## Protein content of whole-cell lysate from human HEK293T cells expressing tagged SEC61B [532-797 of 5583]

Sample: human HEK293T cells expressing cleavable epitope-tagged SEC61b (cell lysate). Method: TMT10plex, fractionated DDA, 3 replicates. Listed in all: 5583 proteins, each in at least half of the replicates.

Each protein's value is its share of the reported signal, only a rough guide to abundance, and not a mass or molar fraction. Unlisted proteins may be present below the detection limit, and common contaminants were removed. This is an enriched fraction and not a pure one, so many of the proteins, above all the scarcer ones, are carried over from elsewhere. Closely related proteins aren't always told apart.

Rank	Gene	Description	Share (%)	Usual location
532	CAP1	Adenylyl cyclase-associated protein 1	0.038	cell membrane
533	ASNS	Asparagine synthetase [glutamine-hydrolyzing]	0.038	
534	NCAPG	Condensin complex subunit 3	0.037	nucleus and cytoplasm
535	PSMC4	26S proteasome regulatory subunit 6B	0.037	cytoplasm and nucleus
536	MARS1	Methionine--tRNA ligase, cytoplasmic	0.037	cytoplasm and cytosol
537	SRSF2	Serine/arginine-rich splicing factor 2	0.037	nucleus and nucleoplasm
538	EDC4	Enhancer of mRNA-decapping protein 4	0.037	cytoplasm and p-body
539	SERPINH1	Serpin H1	0.037	endoplasmic reticulum
540	PSMC2	26S proteasome regulatory subunit 7	0.037	cytoplasm
541	MIA3	Transport and Golgi organization protein 1 homolog	0.037	endoplasmic reticulum
542	LETM1	Mitochondrial proton/calcium exchanger protein	0.037	mitochondrion
543	DNMT1	DNA (cytosine-5)-methyltransferase 1	0.037	nucleus
544	TMPO	Lamina-associated polypeptide 2, isoform alpha	0.037	nucleus and chromosome
545	PGM1	Phosphoglucomutase-1	0.037	cytoplasm
546	PSPC1	Paraspeckle component 1	0.037	nucleus and nucleolus
547	BCAP31	B-cell receptor-associated protein 31	0.037	endoplasmic reticulum
548	FARSB	Phenylalanine--tRNA ligase beta subunit	0.037	cytoplasm
549	SRSF7	Serine/arginine-rich splicing factor 7	0.037	nucleus and cytoplasm
550	PTBP3	Polypyrimidine tract-binding protein 3	0.037	
551	UTP14A	U3 small nucleolar RNA-associated protein 14 homolog A	0.036	nucleus and nucleolus
552	EBNA1BP2	Probable rRNA-processing protein EBP2	0.036	nucleus and nucleolus
553	PITPNB	Phosphatidylinositol transfer protein beta isoform	0.036	Golgi and endoplasmic reticulum
554	IGF2BP3	Insulin-like growth factor 2 mRNA-binding protein 3	0.036	nucleus and cytoplasm
555	SDHB	Succinate dehydrogenase [ubiquinone] iron-sulfur subunit, mitochondrial	0.036	mitochondrion
556	SRRM2	Serine/arginine repetitive matrix protein 2	0.036	nucleus
557	MYL12B	Myosin regulatory light chain 12B	0.036	
558	MAP1B	Microtubule-associated protein 1B	0.036	cytoplasm and cytoskeleton
559	AMOT	Angiomotin	0.036	cell junction and tight junction
560	TXLNA	Alpha-taxilin	0.036	
561	ATP1B3	Sodium/potassium-transporting ATPase subunit beta-3	0.036	apical cell membrane and basolateral cell membrane
562	ZNF638	Zinc finger protein 638	0.036	nucleus
563	OSBP	Oxysterol-binding protein 1	0.036	cytoplasm and cytosol
564	SETD2	Histone-lysine N-methyltransferase SETD2	0.036	nucleus and chromosome
565	UBAP2L	Ubiquitin-associated protein 2-like	0.036	nucleus and chromosome
566	ELAVL1	ELAV-like protein 1	0.036	cytoplasm and nucleus
567	SEPTIN7	Septin-7	0.035	cytoplasm and chromosome
568	FAF1	FAS-associated factor 1	0.035	nucleus
569	WBP11	WW domain-binding protein 11	0.035	nucleus and cytoplasm
570	HSPH1	Heat shock protein 105 kDa	0.035	cytoplasm
571	HNRNPH3	Heterogeneous nuclear ribonucleoprotein H3	0.035	nucleus
572	NUCB2	Nucleobindin-2	0.035	Golgi and membrane
573	RAB6A	Ras-related protein Rab-6A	0.035	Golgi and cytoplasmic vesicle
574	FEN1	Flap endonuclease 1	0.035	nucleus and nucleolus
575	WDR75	WD repeat-containing protein 75	0.035	nucleus and nucleolus
576	MSH2	DNA mismatch repair protein Msh2	0.034	nucleus and chromosome
577	RPL24	Large ribosomal subunit protein eL24	0.034	cytoplasm
578	HNRNPH1	Heterogeneous nuclear ribonucleoprotein H	0.034	nucleus and nucleoplasm
579	LRRFIP1	Leucine-rich repeat flightless-interacting protein 1	0.034	nucleus and cytoplasm
580	EMD	Emerin	0.034	nucleus
581	NOP58	Nucleolar protein 58	0.034	nucleus and nucleolus
582	PRKAR1A	cAMP-dependent protein kinase type I-alpha regulatory subunit	0.034	cell membrane
583	TXN	Thioredoxin	0.034	nucleus and cytoplasm
584	FUBP3	Far upstream element-binding protein 3	0.034	nucleus
585	RACK1	Small ribosomal subunit protein RACK1	0.034	cell membrane and cytoplasm
586	DIS3	Exosome complex exonuclease RRP44	0.034	cytoplasm and nucleus
587	RTCB	RNA-splicing ligase RtcB homolog	0.034	nucleus and cytoplasm
588	RRP1	Ribosomal RNA processing protein 1 homolog A	0.034	nucleus and nucleolus
589	SRSF9	Serine/arginine-rich splicing factor 9	0.034	nucleus
590	KIF4A	Chromosome-associated kinesin KIF4A	0.034	nucleus and cytoplasm
591	RNF40	E3 ubiquitin-protein ligase BRE1B	0.034	nucleus
592	SMU1	WD40 repeat-containing protein SMU1	0.033	cytoplasm and nucleus
593	UBE2N	Ubiquitin-conjugating enzyme E2 N	0.033	nucleus and cytoplasm
594	SFXN1	Sideroflexin-1	0.033	mitochondrion
595	BOD1L1	Biorientation of chromosomes in cell division protein 1-like 1	0.033	chromosome
596	IPO4	Importin-4	0.033	cytoplasm and nucleus
597	PSMD8	26S proteasome non-ATPase regulatory subunit 8	0.033	
598	COPG2	Coatomer subunit gamma-2	0.033	cytoplasm and cytosol
599	GTF2I	General transcription factor II-I	0.033	cytoplasm and nucleus
600	HNRNPUL2	Heterogeneous nuclear ribonucleoprotein U-like protein 2	0.033	nucleus
601	CFL2	Cofilin-2	0.033	nucleus and cytoplasm
602	NSUN2	RNA cytosine C(5)-methyltransferase NSUN2	0.033	nucleus and nucleolus
603	ZPR1	Zinc finger protein ZPR1	0.033	nucleus and nucleolus
604	FUBP1	Far upstream element-binding protein 1	0.033	nucleus
605	IK	Protein Red	0.033	nucleus and nucleoplasm
606	POR	NADPH--cytochrome P450 reductase	0.033	endoplasmic reticulum
607	ZNF598	E3 ubiquitin-protein ligase ZNF598	0.033	cytoplasm and cytosol
608	HCFC1	Host cell factor 1	0.032	cytoplasm and nucleus
609	EIF3B	Eukaryotic translation initiation factor 3 subunit B	0.032	cytoplasm and stress granule
610	MRPL12	Large ribosomal subunit protein bL12m	0.032	mitochondrion
611	BSG	Basigin	0.032	melanosome and cell membrane
612	DDX56	Probable ATP-dependent RNA helicase DDX56	0.032	nucleus and nucleolus
613	MTHFD1L	Monofunctional C1-tetrahydrofolate synthase, mitochondrial	0.032	mitochondrion
614	GARS1	Glycine--tRNA ligase	0.032	cytoplasm and cell projection
615	RPS13	Small ribosomal subunit protein uS15	0.032	cytoplasm and nucleus
616	MAD2L1	Mitotic spindle assembly checkpoint protein MAD2A	0.032	nucleus and chromosome
617	CREBBP	CREB-binding protein	0.032	cytoplasm and nucleus
618	SNX6	Sorting nexin-6	0.032	early endosome and early endosome membrane
619	CTTN	Src substrate cortactin	0.032	cytoplasm and cytoskeleton
620	RPL11	Large ribosomal subunit protein uL5	0.032	nucleus and nucleolus
621	NIPBL	Nipped-B-like protein	0.032	nucleus and chromosome
622	EPB41L3	Band 4.1-like protein 3	0.032	cytoplasm and cytoskeleton
623	FANCD2	Fanconi anemia group D2 protein	0.031	nucleus
624	ZNF326	DBIRD complex subunit ZNF326	0.031	nucleus
625	MRPL46	Large ribosomal subunit protein mL46	0.031	mitochondrion
626	GNL3	Guanine nucleotide-binding protein-like 3	0.031	nucleus and nucleolus
627	CALM1	Calmodulin-1	0.031	cytoplasm and cytoskeleton
628	RBM4	RNA-binding protein 4	0.031	nucleus and nucleolus
629	ROCK2	Rho-associated protein kinase 2	0.031	cytoplasm and cell membrane
630	DCTN1	Dynactin subunit 1	0.031	cytoplasm and cytoskeleton
631	GNL2	Nucleolar GTP-binding protein 2	0.031	nucleus and nucleolus
632	MAP4	Microtubule-associated protein 4	0.031	cytoplasm and cytoskeleton
633	ALDH2	Aldehyde dehydrogenase, mitochondrial	0.031	mitochondrion
634	GLO1	Lactoylglutathione lyase	0.031	
635	SACM1L	Phosphatidylinositol-3-phosphatase SAC1	0.031	endoplasmic reticulum and Golgi
636	PSMD13	26S proteasome non-ATPase regulatory subunit 13	0.031	
637	SRSF3	Serine/arginine-rich splicing factor 3	0.031	nucleus and cytoplasm
638	RANBP1	Ran-specific GTPase-activating protein	0.031	
639	DDX50	ATP-dependent RNA helicase DDX50	0.031	nucleus and nucleolus
640	ZRANB2	Zinc finger Ran-binding domain-containing protein 2	0.031	nucleus
641	SCP2	Sterol carrier protein 2	0.031	peroxisome and cytoplasm
642	LAP3	Cytosol aminopeptidase	0.031	cytoplasm
643	VAPA	Vesicle-associated membrane protein-associated protein A	0.031	endoplasmic reticulum and cell membrane
644	PSMC6	26S proteasome regulatory subunit 10B	0.031	cytoplasm and nucleus
645	TJP1	Tight junction protein 1	0.031	cell membrane and cell junction
646	MACF1	Microtubule-actin cross-linking factor 1, isoforms 1/2/3/4/5	0.031	cytoplasm and cytoskeleton
647	RPSA	Small ribosomal subunit protein uS2	0.03	cell membrane and cytoplasm
648	EXOSC9	Exosome complex component RRP45	0.03	cytoplasm and nucleus
649	ATP5F1C	ATP synthase F(1) complex subunit gamma, mitochondrial	0.03	mitochondrion
650	MAGED2	Melanoma-associated antigen D2	0.03	
651	PGK2	Phosphoglycerate kinase 2	0.03	cytoplasm
652	WDR43	WD repeat-containing protein 43	0.03	nucleus and nucleolus
653	USP15	Ubiquitin carboxyl-terminal hydrolase 15	0.03	cytoplasm and nucleus
654	RPS10	Small ribosomal subunit protein eS10	0.03	cytoplasm and nucleus
655	RPS21	Small ribosomal subunit protein eS21	0.03	cytoplasm and cytosol
656	SMARCAD1	SWI/SNF-related matrix-associated actin-dependent regulator of chromatin subfamily A containing DEAD/H box 1	0.03	nucleus and chromosome
657	SRSF5	Serine/arginine-rich splicing factor 5	0.03	nucleus
658	RBM4B	RNA-binding protein 4B	0.03	nucleus and nucleolus
659	PDHB	Pyruvate dehydrogenase E1 component subunit beta, mitochondrial	0.03	mitochondrion
660	ATP5PD	ATP synthase peripheral stalk subunit d, mitochondrial	0.03	mitochondrion
661	LARS2	Leucine--tRNA ligase, mitochondrial	0.03	mitochondrion
662	MSH6	DNA mismatch repair protein Msh6	0.03	nucleus and chromosome
663	ITGB1	Integrin beta-1	0.03	cell membrane and cell projection
664	PPM1G	Protein phosphatase 1G	0.03	cytoplasm and membrane
665	EIF5	Eukaryotic translation initiation factor 5	0.03	cytoplasm
666	DNAJC7	DnaJ homolog subfamily C member 7	0.03	cytoplasm and nucleus
667	AGK	Acylglycerol kinase, mitochondrial	0.03	mitochondrion
668	DHX16	Pre-mRNA-splicing factor ATP-dependent RNA helicase DHX16	0.029	nucleus and nucleoplasm
669	FTSJ3	pre-rRNA 2'-O-ribose RNA methyltransferase FTSJ3	0.029	nucleus and nucleolus
670	RBM12	RNA-binding protein 12	0.029	nucleus
671	GMPS	GMP synthase [glutamine-hydrolyzing]	0.029	cytoplasm and cytosol
672	ESYT1	Extended synaptotagmin-1	0.029	endoplasmic reticulum and cell membrane
673	HSD17B10	3-hydroxyacyl-CoA dehydrogenase type-2	0.029	mitochondrion
674	CTSD	Cathepsin D	0.029	lysosome and melanosome
675	MYO1C	Unconventional myosin-Ic	0.029	cytoplasm and nucleus
676	SBDS	Ribosome maturation protein SBDS	0.029	cytoplasm and nucleus
677	CDK4	Cyclin-dependent kinase 4	0.029	cytoplasm and nucleus
678	DLAT	Dihydrolipoyllysine-residue acetyltransferase component of pyruvate dehydrogenase complex, mitochondrial	0.029	mitochondrion
679	FLOT1	Flotillin-1	0.029	cell membrane and endosome
680	AKAP9	A-kinase anchor protein 9	0.029	Golgi and cytoplasm
681	U2SURP	U2 snRNP-associated SURP motif-containing protein	0.029	nucleus
682	SFN	14-3-3 protein sigma	0.029	cytoplasm and nucleus
683	UFL1	E3 UFM1-protein ligase 1	0.029	endoplasmic reticulum and cytoplasm
684	UTP20	Small subunit processome component 20 homolog	0.029	nucleus and nucleolus
685	SMARCA4	SWI/SNF-related matrix-associated actin-dependent regulator of chromatin subfamily A member 4	0.029	nucleus
686	ALDH7A1	Alpha-aminoadipic semialdehyde dehydrogenase	0.029	cytoplasm and cytosol
687	YES1	Tyrosine-protein kinase Yes	0.029	cell membrane and cytoplasm
688	TNPO2	Transportin-2	0.029	cytoplasm and nucleus
689	ABCE1	ATP-binding cassette sub-family E member 1	0.029	cytoplasm and mitochondrion
690	CLPX	ATP-dependent clpX-like chaperone, mitochondrial	0.029	mitochondrion
691	PSMA1	Proteasome subunit alpha type-1	0.029	cytoplasm and nucleus
692	SRPRA	Signal recognition particle receptor subunit alpha	0.029	endoplasmic reticulum
693	CHD1	Chromodomain-helicase-DNA-binding protein 1	0.029	nucleus and cytoplasm
694	AHNAK	Neuroblast differentiation-associated protein AHNAK	0.029	nucleus
695	PEX3	Peroxisomal biogenesis factor 3	0.029	peroxisome
696	NUP210	Nuclear pore membrane glycoprotein 210	0.029	nucleus and nuclear pore complex
697	ARF3	ADP-ribosylation factor 3	0.028	Golgi and cytoplasm
698	AGPS	Alkyldihydroxyacetonephosphate synthase, peroxisomal	0.028	peroxisome
699	CA2	Carbonic anhydrase 2	0.028	cytoplasm and cell membrane
700	IPO9	Importin-9	0.028	cytoplasm and nucleus
701	SPEN	Msx2-interacting protein	0.028	nucleus
702	CSTF3	Cleavage stimulation factor subunit 3	0.028	nucleus
703	SNX2	Sorting nexin-2	0.028	early endosome membrane and cell projection
704	KYAT3	Kynurenine--oxoglutarate transaminase 3	0.028	
705	CNP	2',3'-cyclic-nucleotide 3'-phosphodiesterase	0.028	membrane and melanosome
706	ALDH9A1	4-trimethylaminobutyraldehyde dehydrogenase	0.028	cytoplasm and cytosol
707	PRMT1	Protein arginine N-methyltransferase 1	0.028	nucleus and nucleoplasm
708	TRA2A	Transformer-2 protein homolog alpha	0.028	nucleus
709	VARS1	Valine--tRNA ligase	0.028	
710	CCDC124	Coiled-coil domain-containing protein 124	0.028	cytoplasm and cytoskeleton
711	CLUH	Clustered mitochondria protein homolog	0.028	cytoplasm and cytoplasmic granule
712	BYSL	Bystin	0.028	cytoplasm and nucleus
713	DDX23	Probable ATP-dependent RNA helicase DDX23	0.028	nucleus and chromosome
714	NOC2L	Nucleolar complex protein 2 homolog	0.028	nucleus and nucleoplasm
715	RPS19	Small ribosomal subunit protein eS19	0.028	cytoplasm and nucleus
716	ERLIN2	Erlin-2	0.028	endoplasmic reticulum
717	PSMD11	26S proteasome non-ATPase regulatory subunit 11	0.028	nucleus and cytoplasm
718	IGF2BP2	Insulin-like growth factor 2 mRNA-binding protein 2	0.028	nucleus and cytoplasm
719	DDX10	Probable ATP-dependent RNA helicase DDX10	0.028	cytoplasm and nucleus
720	SEPTIN11	Septin-11	0.028	cytoplasm and cytoskeleton
721	PYGB	Glycogen phosphorylase, brain form	0.028	
722	RRM1	Ribonucleoside-diphosphate reductase large subunit	0.028	cytoplasm
723	EIF4G2	Eukaryotic translation initiation factor 4 gamma 2	0.028	
724	SRSF8	Serine/arginine-rich splicing factor 8	0.028	nucleus
725	AP3B1	AP-3 complex subunit beta-1	0.028	cytoplasmic vesicle and clathrin-coated vesicle membrane
726	SF3A3	Splicing factor 3A subunit 3	0.028	nucleus
727	RNF20	E3 ubiquitin-protein ligase BRE1A	0.028	nucleus
728	RAB7A	Ras-related protein Rab-7a	0.028	cytoplasmic vesicle and phagosome membrane
729	PHIP	PH-interacting protein	0.028	nucleus
730	PRPF19	Pre-mRNA-processing factor 19	0.028	nucleus and nucleoplasm
731	LMAN1	Protein ERGIC-53	0.027	endoplasmic reticulum and Golgi
732	SH3GLB1	Endophilin-B1	0.027	cytoplasm and Golgi
733	FYN	Tyrosine-protein kinase Fyn	0.027	cytoplasm and nucleus
734	STOML2	Stomatin-like protein 2, mitochondrial	0.027	cell membrane and mitochondrion
735	FLNC	Filamin-C	0.027	cytoplasm and membrane
736	MTDH	Protein LYRIC	0.027	endoplasmic reticulum and nucleus
737	UTP6	U3 small nucleolar RNA-associated protein 6 homolog	0.027	nucleus and nucleolus
738	TRMT1L	tRNA (guanine(27)-N(2))-dimethyltransferase	0.027	nucleus and nucleolus
739	UCHL1	Ubiquitin carboxyl-terminal hydrolase isozyme L1	0.027	cytoplasm and endoplasmic reticulum
740	ABCF2	ATP-binding cassette sub-family F member 2	0.027	
741	RAB14	Ras-related protein Rab-14	0.027	recycling endosome and early endosome membrane
742	MYL6	Myosin light polypeptide 6	0.027	
743	MAT2A	S-adenosylmethionine synthase isoform type-2	0.027	
744	TP53BP1	TP53-binding protein 1	0.027	nucleus and chromosome
745	HMGB2	High mobility group protein B2	0.027	nucleus and chromosome
746	PGD	6-phosphogluconate dehydrogenase, decarboxylating	0.027	cytoplasm
747	PRDX4	Peroxiredoxin-4	0.026	cytoplasm and endoplasmic reticulum
748	SLC25A13	Electrogenic aspartate/glutamate antiporter SLC25A13, mitochondrial	0.026	mitochondrion
749	SMARCA1	SWI/SNF-related matrix-associated actin-dependent regulator of chromatin subfamily A member 1	0.026	nucleus and chromosome
750	RO60	RNA-binding protein RO60	0.026	cytoplasm
751	ETFA	Electron transfer flavoprotein subunit alpha, mitochondrial	0.026	mitochondrion
752	LACTB	Serine beta-lactamase-like protein LACTB, mitochondrial	0.026	mitochondrion
753	SLC3A2	Amino acid transporter heavy chain SLC3A2	0.026	apical cell membrane and cell membrane
754	UBE2M	NEDD8-conjugating enzyme Ubc12	0.026	
755	SART1	U4/U6.U5 tri-snRNP-associated protein 1	0.026	nucleus
756	SART3	Spliceosome associated factor 3, U4/U6 recycling protein	0.026	nucleus and nucleoplasm
757	CDK9	Cyclin-dependent kinase 9	0.026	nucleus and cytoplasm
758	UTP18	U3 small nucleolar RNA-associated protein 18 homolog	0.026	nucleus and nucleolus
759	DNTTIP2	Deoxynucleotidyltransferase terminal-interacting protein 2	0.026	nucleus and nucleolus
760	DDX19A	ATP-dependent RNA helicase DDX19A	0.026	cytoplasm and nucleus
761	RRS1	Ribosome biogenesis regulatory protein homolog	0.026	nucleus and nucleolus
762	TPM3	Tropomyosin alpha-3 chain	0.026	cytoplasm and cytoskeleton
763	RRP12	RRP12-like protein	0.026	nucleus and nucleolus
764	TBCB	Tubulin-folding cofactor B	0.026	cytoplasm and cytoskeleton
765	CTNND1	Catenin delta-1	0.026	cell junction and adherens junction
766	ZMYM4	Zinc finger MYM-type protein 4	0.026	
767	HDAC2	Histone deacetylase 2	0.026	nucleus and cytoplasm
768	PSMA5	Proteasome subunit alpha type-5	0.026	cytoplasm and nucleus
769	BRIX1	Ribosome biogenesis protein BRX1 homolog	0.026	nucleus and nucleolus
770	COPG1	Coatomer subunit gamma-1	0.026	cytoplasm and Golgi
771	UBR4	E3 ubiquitin-protein ligase UBR4	0.026	cytoplasm and cytoskeleton
772	POLR2B	DNA-directed RNA polymerase II subunit RPB2	0.026	nucleus
773	CDK12	Cyclin-dependent kinase 12	0.026	nucleus
774	ACAD9	Complex I assembly factor ACAD9, mitochondrial	0.025	mitochondrion
775	CDK5	Cyclin-dependent kinase 5	0.025	cytoplasm and nucleus
776	GATB	Glutamyl-tRNA(Gln) amidotransferase subunit B, mitochondrial	0.025	mitochondrion
777	ACAT1	Acetyl-CoA acetyltransferase, mitochondrial	0.025	mitochondrion
778	GFPT1	Glutamine--fructose-6-phosphate aminotransferase [isomerizing] 1	0.025	
779	G3BP1	Ras GTPase-activating protein-binding protein 1	0.025	cytoplasm and cytosol
780	TFG	Protein TFG	0.025	endoplasmic reticulum
781	CBR1	Carbonyl reductase [NADPH] 1	0.025	cytoplasm
782	DDX24	ATP-dependent RNA helicase DDX24	0.025	cytoplasm and nucleus
783	RPL18A	Large ribosomal subunit protein eL20	0.025	cytoplasm
784	AHCYL1	S-adenosylhomocysteine hydrolase-like protein 1	0.025	endoplasmic reticulum and cytoplasm
785	CDK13	Cyclin-dependent kinase 13	0.025	nucleus
786	NDUFS1	NADH-ubiquinone oxidoreductase 75 kDa subunit, mitochondrial	0.025	mitochondrion
787	FUS	RNA-binding protein FUS	0.025	nucleus
788	MTA1	Metastasis-associated protein MTA1	0.025	nucleus and cytoplasm
789	COLGALT1	Procollagen galactosyltransferase 1	0.025	endoplasmic reticulum
790	DDX46	Probable ATP-dependent RNA helicase DDX46	0.025	nucleus and cajal body
791	DNAJC3	DnaJ homolog subfamily C member 3	0.025	endoplasmic reticulum
792	PAFAH1B1	Platelet-activating factor acetylhydrolase IB subunit beta	0.025	cytoplasm and cytoskeleton
793	CEBPZ	CCAAT/enhancer-binding protein zeta	0.025	nucleus
794	WDR3	WD repeat-containing protein 3	0.025	nucleus and nucleolus
795	BZW1	eIF5-mimic protein 2	0.025	
796	ATP6V1E1	V-type proton ATPase subunit E 1	0.025	apical cell membrane and cytoplasmic vesicle
797	SOD2	Superoxide dismutase [Mn], mitochondrial	0.025	mitochondrion